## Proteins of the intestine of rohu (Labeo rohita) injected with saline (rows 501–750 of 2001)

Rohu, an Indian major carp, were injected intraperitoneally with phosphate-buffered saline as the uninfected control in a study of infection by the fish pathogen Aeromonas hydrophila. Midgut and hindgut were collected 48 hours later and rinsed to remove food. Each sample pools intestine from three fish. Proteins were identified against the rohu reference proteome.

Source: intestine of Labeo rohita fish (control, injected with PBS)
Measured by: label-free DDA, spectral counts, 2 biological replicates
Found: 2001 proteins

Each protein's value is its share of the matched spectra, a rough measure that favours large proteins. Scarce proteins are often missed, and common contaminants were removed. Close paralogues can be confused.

501. H4Q32_020840, Four and a half LIM domains protein 1; 510 ppm
502. ROHU_013824, Cytochrome c oxidase subunit; 510 ppm
503. H4Q32_023225, Inter-alpha-trypsin inhibitor heavy chain H3; 510 ppm
504. ROHU_005566, Neutral alpha-glucosidase AB; 510 ppm
505. ROHU_035421, Dimethylglycine mitochondrial; 510 ppm
506. H4Q32_006056, Large ribosomal subunit protein eL30; 510 ppm
507. H4Q32_003415, Heat shock protein beta-1; 510 ppm
508. ROHU_000514, Quinone oxidoreductase; 510 ppm
509. ROHU_015016, Myosin regulatory light polypeptide 9; 510 ppm
510. ROHU_026139, N-acetylneuraminate-9-phosphate synthase; 510 ppm
511. H4Q32_005685, 60S ribosomal protein L15; 510 ppm
512. ROHU_020352, Extended synaptotagmin-1-like protein; 510 ppm
513. H4Q32_008389, Large ribosomal subunit protein uL2; 510 ppm
514. H4Q32_021898, DNA-(Apurinic or apyrimidinic site) endonuclease; 510 ppm
515. ROHU_004659, Biotinidase; 510 ppm
516. ROHU_015839, Rho-related GTP-binding protein RhoG; 510 ppm
517. ROHU_016019, Proteasome activator complex subunit 2; 510 ppm
518. ROHU_004802, Tubulin alpha-8 chain; 510 ppm
519. ROHU_025219, Vinexin-like isoform X1; 510 ppm
520. ROHU_018117, Serine/threonine-protein phosphatase; 510 ppm
521. ROHU_009509, thioredoxin-dependent peroxiredoxin; 510 ppm
522. ROHU_024301, Annexin; 510 ppm
523. ROHU_014135, Cytochrome P450 3A; 500 ppm
524. ROHU_020787, Prolyl endopeptidase; 500 ppm
525. ROHU_035131, Spectrin beta chain, non-erythrocytic 1-like; 500 ppm
526. H4Q32_016116, T-complex protein 1 subunit alpha; 500 ppm
527. ROHU_020063, Leukotriene A(4) hydrolase; 500 ppm
528. ROHU_037237, 116 kDa U5 small nuclear ribonucleoprotein component; 500 ppm
529. ROHU_009243, E3 UFM1-protein ligase 1; 500 ppm
530. ROHU_016448, Aminopeptidase; 500 ppm
531. ROHU_036275, glycine hydroxymethyltransferase; 500 ppm
532. H4Q32_018982, H/ACA ribonucleoprotein complex subunit DKC1; 500 ppm
533. ROHU_005694, Rho GDP-dissociation inhibitor 2-like isoform X2; 490 ppm
534. ROHU_022302, Cytochrome P450 2J2-like protein; 490 ppm
535. ROHU_003787, Elongation factor Tu; 490 ppm
536. ROHU_007003, Fibrillin-2-like protein; 490 ppm
537. ROHU_022966, Mimecan; 480 ppm
538. ROHU_007434, Hepatocyte growth factor receptor; 480 ppm
539. H4Q32_002421, Alpha-crystallin B chain; 480 ppm
540. H4Q32_030813, NLR family CARD domain-containing protein 3; 480 ppm
541. H4Q32_020251, T-complex protein 1 subunit epsilon; 480 ppm
542. ROHU_013475, Small ribosomal subunit protein uS17; 480 ppm
543. ROHU_037250, Nuclease-sensitive element-binding 1-like isoform X1; 480 ppm
544. ROHU_027148, Chloride intracellular channel protein; 480 ppm
545. ROHU_017698, Cytoplasmic 1; 480 ppm
546. H4Q32_007697, C-type mannose receptor 2; 480 ppm
547. H4Q32_023245, Proteasome subunit alpha type-5; 480 ppm
548. ROHU_014751, Large ribosomal subunit protein eL21; 480 ppm
549. ROHU_025156, Serine threonine-phosphatase 1 regulatory subunit 10-like protein; 480 ppm
550. ROHU_030451, Epidermal growth factor receptor kinase substrate 8-like protein 2; 480 ppm
551. ROHU_008996, MHC class I; 480 ppm
552. H4Q32_022010, Alpha-galactosidase; 480 ppm
553. COX2, Cytochrome c oxidase subunit 2; 480 ppm
554. ROHU_007481, Poly [ADP-ribose] polymerase; 480 ppm
555. ROHU_020718, Tubulointerstitial nephritis antigen-like protein; 480 ppm
556. ROHU_019903, Calcium uniporter protein; 480 ppm
557. ROHU_000611, Neutral cholesterol ester hydrolase 1; 480 ppm
558. H4Q32_009627, Cytochrome c oxidase subunit 5B, mitochondrial; 480 ppm
559. ROHU_015517, Sorcin-like isoform X1; 480 ppm
560. ROHU_024260, Smoothelin-like protein; 480 ppm
561. H4Q32_011152, Tripeptidyl-peptidase 1; 470 ppm
562. H4Q32_000002, Alpha-2-HS-glycoprotein; 470 ppm
563. ROHU_036377, ADP-ribosylation factor; 470 ppm
564. ROHU_012139, Superoxide dismutase; 470 ppm
565. ROHU_020449, carbonyl reductase (NADPH); 470 ppm
566. ROHU_029126, Collagen alpha-2(IV) chain-like protein; 470 ppm
567. ROHU_015544, Glycerol-3-phosphate dehydrogenase, mitochondrial; 470 ppm
568. ROHU_016500, non-specific serine/threonine protein kinase; 470 ppm
569. H4Q32_009207, Enoyl-CoA hydratase, mitochondrial; 470 ppm
570. H4Q32_000266, Ribosome-binding protein 1; 470 ppm
571. ROHU_005551, S-(hydroxymethyl)glutathione dehydrogenase; 470 ppm
572. ROHU_027523, NAD(P) transhydrogenase, mitochondrial; 470 ppm
573. ROHU_025185, Fatty acyl-hydrolase medium chain-like isoform X4; 470 ppm
574. ROHU_025381, Complex I assembly factor ACAD9, mitochondrial; 470 ppm
575. ROHU_025076, Fucolectin tachylectin-4 pentraxin-1 domain-containing protein; 470 ppm
576. H4Q32_002668, Vitamin D-binding protein; 470 ppm
577. H4Q32_011804, Nucleolar protein 58; 470 ppm
578. ROHU_017410, Glucose-6-phosphate 1-dehydrogenase; 470 ppm
579. ROHU_031364, NADH dehydrogenase [ubiquinone] flavoprotein 1, mitochondrial; 470 ppm
580. ROHU_021475, Large ribosomal subunit protein uL6; 470 ppm
581. H4Q32_007308, ATP synthase subunit b; 470 ppm
582. H4Q32_006782, glutamine--tRNA ligase; 470 ppm
583. ROHU_005649, Leucine--tRNA ligase, cytoplasmic; 470 ppm
584. ROHU_016585, isoleucine--tRNA ligase; 460 ppm
585. ROHU_009367, GTP-binding nuclear protein Ran; 460 ppm
586. H4Q32_022448, Eukaryotic peptide chain release factor subunit 1; 460 ppm
587. H4Q32_011567, Dihydrolipoamide acetyltransferase component of pyruvate dehydrogenase complex; 460 ppm
588. ROHU_016364, Transmembrane emp24 domain-containing 10; 460 ppm
589. ROHU_012273, Rho GDP-dissociation inhibitor 1; 460 ppm
590. ROHU_013261, Transport Sec61 subunit alpha-like 1; 460 ppm
591. ROHU_010907, Alpha-parvin; 460 ppm
592. ROHU_012707, L-lactate dehydrogenase; 450 ppm
593. ROHU_012670, Large ribosomal subunit protein uL14; 450 ppm
594. ROHU_031673, Ras-related Rab-2A; 450 ppm
595. H4Q32_006041, Myelin P2 protein; 450 ppm
596. H4Q32_014127, Transaldolase; 450 ppm
597. ROHU_008129, Transforming-like protein; 450 ppm
598. ROHU_009583, Lysosome membrane 2-like protein; 450 ppm
599. ROHU_004992, Endoplasmic reticulum resident 44; 450 ppm
600. ROHU_029662, Fatty acid-binding protein, intestinal; 450 ppm
601. H4Q32_011129, EH domain-containing protein 4; 450 ppm
602. H4Q32_012100, Unconventional myosin-VIIa; 450 ppm
603. H4Q32_009699, Interleukin enhancer-binding factor 3; 450 ppm
604. ROHU_016234, Erythrocyte band 7 integral membrane-like isoform X2; 450 ppm
605. H4Q32_009274, Cytosolic purine 5'-nucleotidase; 450 ppm
606. H4Q32_009709, N-acetylglucosamine-6-phosphate deacetylase; 450 ppm
607. ROHU_023070, Sorting nexin; 450 ppm
608. ROHU_010127, Anion exchange protein; 450 ppm
609. ROHU_013658, BTB POZ domain-containing KCTD12-like protein; 450 ppm
610. H4Q32_016262, Voltage-dependent anion-selective channel protein 2; 450 ppm
611. ROHU_030563, Aspartate aminotransferase; 440 ppm
612. AK2, Adenylate kinase 2, mitochondrial; 440 ppm
613. ROHU_036117, G protein-activated inward rectifier potassium channel 1; 440 ppm
614. ROHU_010203, protein deglycase; 440 ppm
615. ROHU_034255, cAMP-dependent protein kinase catalytic subunit alpha; 440 ppm
616. H4Q32_007281, cAMP-dependent protein kinase type II-alpha regulatory subunit; 440 ppm
617. ROHU_024435, Acidic leucine-rich nuclear phosphoprotein 32 family member; 440 ppm
618. ROHU_026557, Aldose reductase-like protein; 440 ppm
619. ROHU_030830, Small ribosomal subunit protein eS19; 440 ppm
620. ROHU_018813, NADH dehydrogenase [ubiquinone] 1 alpha subcomplex subunit 10, mitochondrial; 440 ppm
621. ROHU_018504, glutathione transferase; 440 ppm
622. H4Q32_003832, Prohibitin-2; 440 ppm
623. H4Q32_015717, Adenosine deaminase; 440 ppm
624. ROHU_011324, F-actin-capping protein subunit alpha; 440 ppm
625. ROHU_031326, Unconventional myosin-Id; 440 ppm
626. ROHU_019712, Profilin; 440 ppm
627. H4Q32_001439, NADH dehydrogenase [ubiquinone] iron-sulfur protein 3, mitochondrial; 440 ppm
628. A0A498NCD5, Peroxiredoxin-5; 440 ppm
629. H4Q32_016820, 26S proteasome regulatory subunit 8; 430 ppm
630. ROHU_026871, Laminin subunit alpha-4; 430 ppm
631. ROHU_012996, Pyruvate dehydrogenase E1 component subunit beta; 420 ppm
632. ROHU_006938, Histone H1; 420 ppm
633. ROHU_013002, Mimecan; 420 ppm
634. ROHU_014578, Elongation factor 1-delta isoform X1; 420 ppm
635. H4Q32_016027, Cysteine and glycine-rich protein 1; 420 ppm
636. ROHU_020367, Membrane cofactor-like isoform X1; 420 ppm
637. ROHU_027680, Tight junction ZO-1-like isoform X2; 420 ppm
638. ROHU_024906, Guanine nucleotide-binding protein subunit alpha; 420 ppm
639. SUCLG1, Succinate--CoA ligase; 420 ppm
640. ROHU_005027, trypsin; 420 ppm
641. H4Q32_002908, Complement component C9; 420 ppm
642. H4Q32_002967, Upstream stimulatory factor 1; 420 ppm
643. H4Q32_015606, 2-aminomuconic semialdehyde dehydrogenase; 420 ppm
644. ROHU_019264, Small ribosomal subunit protein eS6; 420 ppm
645. H4Q32_021074, Serine/threonine-protein phosphatase; 420 ppm
646. ROHU_036865, MARCKS-related-like protein; 410 ppm
647. ROHU_021846, Proteasome subunit beta; 410 ppm
648. ROHU_036535, peptidylprolyl isomerase; 410 ppm
649. ROHU_030199, Syndecan binding 2; 410 ppm
650. H4Q32_022043, Beta-centractin; 410 ppm
651. H4Q32_008511, Collagen alpha-2(V) chain; 410 ppm
652. ROHU_018381, Methionine--tRNA ligase, cytoplasmic; 410 ppm
653. ROHU_035706, von Willebrand factor A domain-containing 7-like protein; 410 ppm
654. ROHU_037379, Large ribosomal subunit protein eL38; 410 ppm
655. ROHU_024689, Peptidyl-prolyl cis-trans isomerase; 410 ppm
656. ROHU_012296, Parvalbumin; 410 ppm
657. ROHU_014500, PDZ and LIM domain protein 3; 410 ppm
658. H4Q32_001197, N-acetyl-D-glucosamine kinase; 410 ppm
659. ROHU_019733, 5-beta-cholestane-3-alpha,7-alpha-diol 12-alpha-hydroxylase-like protein; 410 ppm
660. ROHU_019882, Sulfide:quinone oxidoreductase, mitochondrial; 410 ppm
661. ROHU_031574, Septin-2; 410 ppm
662. ROHU_036504, Complement C3-like protein; 410 ppm
663. ROHU_015409, Xaa-Pro aminopeptidase 1 isoform X2; 410 ppm
664. ROHU_016282, 26S proteasome regulatory subunit 6B; 410 ppm
665. H4Q32_009301, inorganic diphosphatase; 410 ppm
666. ROHU_036856, ATPase family AAA domain-containing protein 2; 410 ppm
667. H4Q32_004081, Propionyl-CoA carboxylase beta chain, mitochondrial; 410 ppm
668. ROHU_013507, Serine hydroxymethyltransferase; 410 ppm
669. ROHU_016814, non-specific serine/threonine protein kinase; 410 ppm
670. H4Q32_009123, Thioredoxin-dependent peroxide reductase, mitochondrial; 410 ppm
671. H4Q32_011002, Interferon-induced protein with tetratricopeptide repeats 1; 410 ppm
672. ROHU_029510, Electron transfer flavoprotein-ubiquinone oxidoreductase; 410 ppm
673. ROHU_003907, Complement C3-like protein; 410 ppm
674. ROHU_019707, AP-2 complex subunit mu isoform X2; 410 ppm
675. ROHU_028176, Desmocollin-2-like isoform X1; 410 ppm
676. H4Q32_009132, trypsin; 410 ppm
677. ROHU_012747, Persulfide dioxygenase ETHE1, mitochondrial; 410 ppm
678. ROHU_035629, Iron-responsive element-binding protein 2; 410 ppm
679. ROHU_018188, Deleted in malignant brain tumors 1-like protein; 410 ppm
680. H4Q32_001200, T-complex protein 1 subunit eta; 410 ppm
681. ROHU_013079, 26S proteasome non-ATPase regulatory subunit 6; 400 ppm
682. H4Q32_023430, Aminopeptidase B; 400 ppm
683. ROHU_035519, Calcium-transporting ATPase; 400 ppm
684. ROHU_010073, Calphotin-like isoform X1; 400 ppm
685. H4Q32_015728, Proliferation-associated protein 2G4; 400 ppm
686. H4Q32_009819, Vascular cell adhesion protein 1; 400 ppm
687. ROHU_022475, NADH dehydrogenase [ubiquinone] 1 alpha subcomplex subunit 9, mitochondrial; 390 ppm
688. ROHU_015111, Heterogeneous nuclear ribonucleo A B-like isoform X2; 390 ppm
689. ROHU_007677, (S)-2-hydroxy-acid oxidase; 390 ppm
690. ROHU_029285, Voltage-gated delayed rectifier potassium channel KCNH4; 390 ppm
691. H4Q32_020057, Cytochrome c oxidase subunit 4; 390 ppm
692. ROHU_017918, ATP-binding cassette sub-family C member 5; 390 ppm
693. ROHU_027421, Large ribosomal subunit protein eL24; 390 ppm
694. ROHU_023382, Flavin reductase (NADPH)-like protein; 390 ppm
695. ROHU_016226, GPN-loop GTPase 3; 390 ppm
696. H4Q32_014949, Heterogeneous nuclear ribonucleoprotein U; 390 ppm
697. H4Q32_019419, Dihydrolipoamide acetyltransferase component of pyruvate dehydrogenase complex; 390 ppm
698. ROHU_031047, ELAV 1 isoform X1; 390 ppm
699. tpt1, Translationally-controlled tumor protein homolog; 390 ppm
700. H4Q32_021136, Small ribosomal subunit protein RACK1; 390 ppm
701. ROHU_034145, Disintegrin and metalloproteinase domain-containing protein 10; 390 ppm
702. ROHU_022503, Reticulon; 390 ppm
703. ROHU_020140, Saccharopine dehydrogenase-like oxidoreductase; 390 ppm
704. ROHU_016827, T-complex protein 1 subunit gamma; 390 ppm
705. H4Q32_003929, Serotransferrin; 390 ppm
706. H4Q32_009440, L-2-hydroxyglutarate dehydrogenase, mitochondrial; 390 ppm
707. ROHU_020621, Leukocyte elastase inhibitor; 390 ppm
708. ROHU_023627, Alcohol dehydrogenase class-3-like isoform X1; 390 ppm
709. ROHU_030645, Epoxide hydrolase; 390 ppm
710. H4Q32_012180, alcohol dehydrogenase (NADP(+)); 390 ppm
711. ROHU_005121, Nicotinamide phosphoribosyltransferase; 390 ppm
712. ROHU_009153, Peroxisomal sarcosine oxidase; 390 ppm
713. H4Q32_030651, Large ribosomal subunit protein uL15; 390 ppm
714. ROHU_014835, pancreatic elastase II; 390 ppm
715. H4Q32_019833, Translocon-associated protein subunit alpha; 380 ppm
716. ROHU_019465, Ubiquitin carboxyl-terminal hydrolase; 380 ppm
717. ROHU_026754, Cadherin-1; 380 ppm
718. H4Q32_021719, Plexin-B2; 380 ppm
719. ROHU_004516, Collagen alpha-6(IV) chain-like isoform X1; 380 ppm
720. ROHU_031324, 26S proteasome non-ATPase regulatory subunit 11B; 380 ppm
721. ROHU_034367, 40S ribosomal S10; 380 ppm
722. ROHU_014421, Glucosamine-6-phosphate isomerase; 380 ppm
723. ROHU_004160, threonine--tRNA ligase; 380 ppm
724. ROHU_012482, Homeobox PKNOX1-like isoform X1; 380 ppm
725. ROHU_007224, Interferon-induced GTP-binding Mx3-like protein; 380 ppm
726. ROHU_011266, Cytochrome P450 2U1; 380 ppm
727. AK1, Adenylate kinase isoenzyme 1; 380 ppm
728. ROHU_020255, Ubiquitin-conjugating enzyme E2 N; 380 ppm
729. ROHU_020723, Acidic leucine-rich nuclear phosphoprotein 32 family member; 380 ppm
730. ROHU_036998, Reticulon; 380 ppm
731. ROHU_034956, small monomeric GTPase; 380 ppm
732. ROHU_026913, Large ribosomal subunit protein eL31; 380 ppm
733. H4Q32_002723, alcohol dehydrogenase (NADP(+)); 380 ppm
734. ROHU_014876, palmitoyl-protein hydrolase; 370 ppm
735. H4Q32_018284, Long-chain-fatty-acid--CoA ligase; 370 ppm
736. ROHU_023552, Ras-related Rab-7a; 370 ppm
737. ROHU_029897, Myosin light polypeptide 6 isoform X1; 370 ppm
738. ROHU_032247, Kinase suppressor of Ras 1-like isoform X3; 370 ppm
739. H4Q32_012117, 60S ribosomal protein L5; 370 ppm
740. ROHU_007020, 60S ribosomal protein L36; 370 ppm
741. ROHU_021339, Phosphoacetylglucosamine mutase; 370 ppm
742. H4Q32_004003, Septin; 370 ppm
743. ROHU_014347, Plastin-1; 370 ppm
744. ROHU_014100, General vesicular transport factor p115; 370 ppm
745. H4Q32_004865, Aminoacyl tRNA synthase complex-interacting multifunctional protein 1; 360 ppm
746. ROHU_010430, Gamma-secretase subunit APH-1; 360 ppm
747. ROHU_033085, Protein-glutamine gamma-glutamyltransferase K; 360 ppm
748. ROHU_022948, NSFL1 cofactor p47; 360 ppm
749. ROHU_029229, Cytochrome c oxidase subunit NDUFA4; 360 ppm
750. H4Q32_016749, 5-oxoprolinase; 360 ppm